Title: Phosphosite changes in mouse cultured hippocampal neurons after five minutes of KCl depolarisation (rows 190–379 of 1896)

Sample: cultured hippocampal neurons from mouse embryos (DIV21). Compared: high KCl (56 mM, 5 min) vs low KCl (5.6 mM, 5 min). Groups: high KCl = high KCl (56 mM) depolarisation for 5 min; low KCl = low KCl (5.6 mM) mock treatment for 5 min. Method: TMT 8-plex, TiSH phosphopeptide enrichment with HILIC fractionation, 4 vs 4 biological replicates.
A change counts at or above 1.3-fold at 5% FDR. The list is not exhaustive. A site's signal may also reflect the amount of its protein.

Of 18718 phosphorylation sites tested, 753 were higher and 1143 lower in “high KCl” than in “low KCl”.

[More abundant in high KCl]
• Tcea1 S81 [P10711] — 2.4x, 4/4 agree
• Tagln3 S163 [Q9R1Q8] — 2.4x, 4/4 agree
• Dmtn S152 [Q9WV69] — 2.4x, 4/4 agree
• Mapt S648 [P10637] — 2.4x, 4/4 agree
• Stom S7 [P54116] — 2.4x, 4/4 agree
• Dhx57 S43 [Q6P5D3] — 2.4x, 4/4 agree
• Dnajc8 S35 [Q6NZB0] — 2.4x, 4/4 agree
• Rai1 S1452 [Q61818] — 2.4x, 4/4 agree
• Mindy2 S577 [Q6PDI6] — 2.4x, 4/4 agree
• Ncl S403 [P09405] — 2.4x, 4/4 agree
• Fgd1 S931 [P52734] — 2.4x, 4/4 agree
• Sugp2 S130 [Q8CH09] — 2.4x, 4/4 agree
• Mapre2 S228 [Q8R001] — 2.4x, 4/4 agree
• Tmx1 S263 [Q8VBT0] — 2.4x, 4/4 agree
• Sec16a S1368 [E9QAT4] — 2.4x, 4/4 agree
• Hnrnpm S480 [Q9D0E1] — 2.3x, 4/4 agree
• Gabrb3 S432 [P63080] — 2.3x, 4/4 agree
• Camk2b T516 [P28652] — 2.3x, 4/4 agree
• Gprin1 S540 [Q3UNH4] — 2.3x, 4/4 agree
• Sec22b S177 [O08547] — 2.3x, 4/4 agree
• Inpp5j S911 [P59644] — 2.3x, 4/4 agree
• Znf280c S127 [Q6P3Y5] — 2.3x, 4/4 agree
• Clip2 S50 [Q9Z0H8] — 2.3x, 4/4 agree
• Sec16a S1362 [E9QAT4] — 2.3x, 4/4 agree
• Paip1 S2 [Q8VE62] — 2.3x, 4/4 agree
• Gnl2 S91 [Q99LH1] — 2.3x, 4/4 agree
• Washc2 S1220 [Q6PGL7] — 2.3x, 4/4 agree
• Smg6 S1168 [P61406] — 2.3x, 4/4 agree
• Pnisr S736 [A2AJT4] — 2.3x, 4/4 agree
• Npm1 S225 [Q61937] — 2.3x, 4/4 agree
• Pcnp S84 [Q6P8I4] — 2.3x, 4/4 agree
• Sin3a S452 [Q60520] — 2.3x, 4/4 agree
• Nalcn S803 [Q8BXR5] — 2.3x, 4/4 agree
• Ncoa7 S612 [Q6DFV7] — 2.3x, 4/4 agree
• Psmg1 T18 [Q9JK23] — 2.3x, 4/4 agree
• Gon4l S1303 [Q9DB00] — 2.3x, 4/4 agree
• Ccnt1 S494 [Q9QWV9] — 2.3x, 4/4 agree
• Atp8a2 S1082 [P98200] — 2.3x, 4/4 agree
• Rbm17 S62 [Q8JZX4] — 2.3x, 4/4 agree
• Sub1 S56 [P11031] — 2.3x, 4/4 agree
• Cep170 S985 [Q6A065] — 2.3x, 4/4 agree
• Thrap3 T354 [Q569Z6] — 2.3x, 4/4 agree
• Lmna S637 [P48678] — 2.3x, 4/4 agree
• Ank2 T2777 [Q8C8R3] — 2.2x, 4/4 agree
• Ppm1h S118 [Q3UYC0] — 2.2x, 4/4 agree
• Nbea S2114 [Q9EPN1] — 2.2x, 4/4 agree
• Pxk S475 [Q8BX57] — 2.2x, 4/4 agree
• Epb4.1l1 S407 [E9PV14] — 2.2x, 4/4 agree
• Prrt3 S791 [Q6PE13] — 2.2x, 4/4 agree
• Map4 S828 [P27546] — 2.2x, 4/4 agree
• Znf598 S400 [Q80YR4] — 2.2x, 4/4 agree
• Tomm70 S84 [Q9CZW5] — 2.2x, 4/4 agree
• Arid1a S1917 [A2BH40] — 2.2x, 4/4 agree
• Nup153 S603 [E9Q3G8] — 2.2x, 4/4 agree
• Prkcg S330 [P63318] — 2.2x, 4/4 agree
• Myo18a S865 [Q9JMH9] — 2.2x, 4/4 agree
• Mcf2l S588 [Q64096] — 2.2x, 4/4 agree
• Chd5 S1183 [A2A8L1] — 2.2x, 4/4 agree
• Setd3 S12 [Q91WC0] — 2.2x, 4/4 agree
• Rbm3 S71 [O89086] — 2.2x, 4/4 agree
• Lztfl1 S235 [Q9JHQ5] — 2.2x, 4/4 agree
• Adrbk1 S445 [Q7TS64] — 2.2x, 4/4 agree
• Brd3 S543 [Q8K2F0] — 2.2x, 4/4 agree
• Sec16a S1365 [E9QAT4] — 2.2x, 4/4 agree
• Rims1 S95 [Q99NE5] — 2.2x, 4/4 agree
• Zfml S1502 [A0A0N4SV80] — 2.2x, 4/4 agree
• Synj1 S830 [Q8CHC4] — 2.2x, 4/4 agree
• Camk2a S257 [P11798] — 2.2x, 4/4 agree
• Pnn S68 [O35691] — 2.2x, 4/4 agree
• Setd2 S94 [E9Q5F9] — 2.2x, 4/4 agree
• Mta1 S639 [Q8K4B0] — 2.1x, 4/4 agree
• Stx1b T160 [P61264] — 2.1x, 4/4 agree
• Syn3 S519 [Q8JZP2] — 2.1x, 4/4 agree
• Nt5c2 S511 [Q3V1L4] — 2.1x, 4/4 agree
• Nptn T383 [P97300] — 2.1x, 4/4 agree
• Ica1 S302 [P97411] — 2.1x, 4/4 agree
• Mllt4 S181 [E9Q852] — 2.1x, 4/4 agree
• Nars1 S90 [Q8BP47] — 2.1x, 4/4 agree
• Gprasp1 S756 [Q5U4C1] — 2.1x, 4/4 agree
• Wdr37 S22 [Q8CBE3] — 2.1x, 4/4 agree
• Edf1 S53 [Q9JMG1] — 2.1x, 4/4 agree
• Marcks S167 [P26645] — 2.1x, 4/4 agree
• Agap2 T838 [Q3UHD9] — 2.1x, 4/4 agree
• Dcx S265 [O88809] — 2.1x, 4/4 agree
• Cdv3 S131 [Q4VAA2] — 2.1x, 4/4 agree
• Mtch1 S61 [Q791T5] — 2.1x, 4/4 agree
• Erc2 S321 [Q6PH08] — 2.1x, 4/4 agree
• Pbdc1 S159 [Q9D0B6] — 2.1x, 4/4 agree
• Gprasp1 S629 [Q5U4C1] — 2.1x, 4/4 agree
• Fam177a1 S29 [Q8BR63] — 2.1x, 4/4 agree
• Hnrnpm S527 [Q9D0E1] — 2.1x, 4/4 agree
• Atrx S2362 [Q61687] — 2.1x, 4/4 agree
• Larp7 S227 [Q05CL8] — 2.1x, 4/4 agree
• Tmem245 S868 [B1AZA5] — 2.1x, 4/4 agree
• Ngef S678 [Q8CHT1] — 2.1x, 4/4 agree

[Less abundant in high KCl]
• Maskbp3 S558 [F6RUI8] — 2.8x, 4/4 agree
• Atxn2l T684 [Q7TQH0] — 2.8x, 4/4 agree
• Psd S1019 [Q5DTT2] — 2.8x, 4/4 agree
• Exoc7 S250 [O35250] — 2.8x, 4/4 agree
• Gprin1 S764 [Q3UNH4] — 2.8x, 4/4 agree
• Aak1 S650 [Q3UHJ0] — 2.8x, 4/4 agree
• Cdkl5 S306 [Q3UTQ8] — 2.8x, 4/4 agree
• Clint1 S465 [Q99KN9] — 2.8x, 4/4 agree
• Wipf3 S392 [P0C7L0] — 2.7x, 4/4 agree
• Agfg1 T177 [Q8K2K6] — 2.7x, 4/4 agree
• Rabgef1 S124 [Q9JM13] — 2.7x, 4/4 agree
• Pclo S4544 [Q9QYX7] — 2.7x, 4/4 agree
• Adgrb2 T1375 [Q8CGM1] — 2.7x, 4/4 agree
• Mast1 S772 [Q9R1L5] — 2.7x, 4/4 agree
• Grin2b S1088 [Q01097] — 2.7x, 4/4 agree
• Agfg1 S179 [Q8K2K6] — 2.7x, 4/4 agree
• D17Wsu92e S149 [A0A3B2W3Q3] — 2.7x, 4/4 agree
• Trio S1779 [Q0KL02] — 2.7x, 4/4 agree
• Map9 S414 [Q3TRR0] — 2.7x, 4/4 agree
• Map1b S2281 [P14873] — 2.7x, 4/4 agree
• Cacng8 T413 [Q8VHW2] — 2.7x, 4/4 agree
• Synpo S765 [Q8CC35] — 2.7x, 4/4 agree
• Map7 S324 [O88735] — 2.6x, 4/4 agree
• Pacs1 S428 [Q8K212] — 2.6x, 4/4 agree
• Ncam1 S946 [P13595] — 2.6x, 4/4 agree
• Mef2d S231 [Q63943] — 2.6x, 4/4 agree
• Snx2 S119 [Q9CWK8] — 2.6x, 4/4 agree
• Kcnj3 S447 [P63250] — 2.6x, 4/4 agree
• Kcnd2 T567 [Q9Z0V2] — 2.6x, 4/4 agree
• Ank2 S1722 [Q8C8R3] — 2.6x, 4/4 agree
• Kcnd1 S568 [Q03719] — 2.6x, 4/4 agree
• Shank2 S94 [Q80Z38] — 2.6x, 4/4 agree
• Arhgap32 S892 [Q811P8] — 2.6x, 4/4 agree
• Aak1 S932 [Q3UHJ0] — 2.6x, 4/4 agree
• Mycbp2 S2889 [Q7TPH6] — 2.6x, 4/4 agree
• Cadps S93 [K4DI76] — 2.6x, 4/4 agree
• Eif4g1 S1196 [Q6NZJ6] — 2.6x, 4/4 agree
• Agap3 S478 [Q8VHH5] — 2.6x, 4/4 agree
• Phactr1 S208 [Q2M3X8] — 2.6x, 4/4 agree
• Gphn T343 [Q8BUV3] — 2.5x, 4/4 agree
• Aak1 T671 [Q3UHJ0] — 2.5x, 4/4 agree
• Osbpl8 T54 [B9EJ86] — 2.5x, 4/4 agree
• Agap3 T359 [Q8VHH5] — 2.5x, 4/4 agree
• Zfand2b S163 [Q91X58] — 2.5x, 4/4 agree
• Dlg2 S360 [Q91XM9] — 2.5x, 4/4 agree
• Shank1 S540 [D3YZU1] — 2.5x, 4/4 agree
• Cnnm2 T824 [Q3TWN3] — 2.5x, 4/4 agree
• Ankrd34a S391 [B2RW11] — 2.5x, 4/4 agree
• Hycc2 T306 [Q8C729] — 2.5x, 4/4 agree
• Map7d3 Y739 and/or S740 [A2AEY4] — 2.5x, 4/4 agree
• Map1b S1422 [P14873] — 2.5x, 4/4 agree
• Elfn2 S530 [Q68FM6] — 2.5x, 4/4 agree
• Plekho1 T253 [Q9JIY0] — 2.5x, 4/4 agree
• Fam117b S51 [Q3U3E2] — 2.5x, 4/4 agree
• Fam160a2 S530 [A0A1C7CYU5] — 2.5x, 4/4 agree
• Cacna1c S1881 [Q01815] — 2.5x, 4/4 agree
• Ccser1 S462 [Q8C0C4] — 2.5x, 4/4 agree
• Farp1 T9 [F8VPU2] — 2.5x, 4/4 agree
• Gpsm1 S469 [Q6IR34] — 2.5x, 4/4 agree
• Pum1 T112 [Q80U78] — 2.5x, 4/4 agree
• Map2 T1260 [P20357] — 2.5x, 4/4 agree
• Dgkd S44 [E9PUQ8] — 2.5x, 4/4 agree
• Wipf3 S140 and/or S144 [P0C7L0] — 2.5x, 4/4 agree
• Syngap1 S1111 [F6SEU4] — 2.4x, 4/4 agree
• Rasl11b T209 [Q922H7] — 2.4x, 4/4 agree
• Cep170b S843 [Q80U49] — 2.4x, 4/4 agree
• Smpd3 T272 [Q9JJY3] — 2.4x, 4/4 agree
• Synpo S488 [Q8CC35] — 2.4x, 4/4 agree
• Bsn S1173 [O88737] — 2.4x, 4/4 agree
• Dlgap2 S389 [Q8BJ42] — 2.4x, 4/4 agree
• Map4 S798 [P27546] — 2.4x, 4/4 agree
• Shank1 S519 [D3YZU1] — 2.4x, 4/4 agree
• Camsap2 S647 [Q8C1B1] — 2.4x, 4/4 agree
• Rasal2 S140 [D3YUS5] — 2.4x, 4/4 agree
• Cep170b S510 [Q80U49] — 2.4x, 4/4 agree
• Eif4g1 S708 [Q6NZJ6] — 2.4x, 4/4 agree
• Syngap1 S1105 [F6SEU4] — 2.4x, 4/4 agree
• Bsn S241 [O88737] — 2.4x, 4/4 agree
• Itsn1 S988 [Q9Z0R4] — 2.4x, 4/4 agree
• Xrn1 S1303 [P97789] — 2.4x, 4/4 agree
• Jph1 S584 [Q9ET80] — 2.4x, 4/4 agree
• Plcl2 S16 [Q8K394] — 2.4x, 4/4 agree
• Itsn1 S979 [Q9Z0R4] — 2.4x, 4/4 agree
• Eif4g3 S699 [Q80XI3] — 2.4x, 4/4 agree
• Lmo7 S1604 [E9PYF4] — 2.4x, 4/4 agree
• Cacna1e S873 [Q61290] — 2.4x, 4/4 agree
• Psd T285 [Q5DTT2] — 2.3x, 4/4 agree
• Sgip1 S160 [Q8VD37] — 2.3x, 4/4 agree
• Dcx T289 [O88809] — 2.3x, 4/4 agree
• Anks1b S1222 [Q8BIZ1] — 2.3x, 4/4 agree
• Bsn S245 [O88737] — 2.3x, 4/4 agree
• Camsap2 S910 [Q8C1B1] — 2.3x, 4/4 agree
• Rap1gap2 S539 [Q5SVL6] — 2.3x, 4/4 agree
• Aak1 T460 [Q3UHJ0] — 2.3x, 4/4 agree
• Mkl2 S537 [Q5DTZ3] — 2.3x, 4/4 agree